Title: Polar metabolites in raw globe tomato (Solanum lycopersicum) by negative-mode HILIC LC-MS

Globe tomatoes from grocery stores were washed, chopped, freeze-dried and ground, and the powder was profiled for small polar compounds. Ripe tomato fruit stores glucose and fructose rather than sucrose, and its acidity comes mainly from citric and malic acids. Ranks depend partly on how well each compound ionizes in negative mode.

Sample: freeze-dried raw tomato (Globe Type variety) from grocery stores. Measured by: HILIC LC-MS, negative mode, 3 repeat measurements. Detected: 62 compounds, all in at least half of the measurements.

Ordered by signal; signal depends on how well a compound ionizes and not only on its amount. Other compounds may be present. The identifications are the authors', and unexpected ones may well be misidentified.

• Malic acid
• Glucose
• Fructose
• Isocitric acid
• Threonic acid
• Quinic acid
• Citramalic acid
• Pentonic acid (tentative)
• Gluconic acid
• 2-Isopropylmalic acid
• Isocitric lactone
• Glyceric acid
• Sedoheptulose
• Succinic acid
• myo-Inositol
• Galactonic acid
• Malonic acid
• Erythronic acid (tentative)
• 4-Pyridoxic acid
• Arabonic acid or Xylonic acid
• 2-Oxoglutaric acid
• Ribonic acid
• Gulonic acid (tentative)
• Allantoin
• alpha-Ketoglutaramate (tentative)
• Salicylic acid
• 2,3-Dihydroxy-2-methylbutyric acid
• Glucose 6-phosphate
• Glycerophosphoglycerol
• 3-Hydroxy-3-methylglutaric acid
• Guanosine
• Glucuronic acid
• UMP
• Methylsuccinic acid
• Glucoheptose
• Ribose
• Shikimic acid
• 3-Deoxy-D-manno-octulosonic acid
• Dehydroascorbic acid
• Melilotoside
• Inositol 1-phosphate
• Glucaric acid
• Glucosamine 6-phosphate
• 2,6-Dihydroxybenzoic acid
• 2,4-Dihydroxybutyric acid
• Glycerophosphoinositol (tentative)
• Tartronic acid
• Maleic acid
• Erythritol
• 3'-UMP
• Galactose 1-phosphate
• Arabitol or Xylitol
• Ribitol
• UDP-glucose
• 3-Hydroxysuberic acid
• Orotic acid
• Ribulose or Xylulose
• 3-Methylglutaric acid or 2-Methylglutaric acid
• UDP-galactose
• 3-Hydroxyisobutyric acid
• 2-Hydroxybehenic acid
• N-Acetylglucosamine 6-phosphate

Glucose and fructose rank high while sucrose is not listed, as expected for tomato. Citric acid is not listed under its own name. Its isomer isocitric acid is prominent, and because the two are hard to tell apart this signal may largely be citric acid.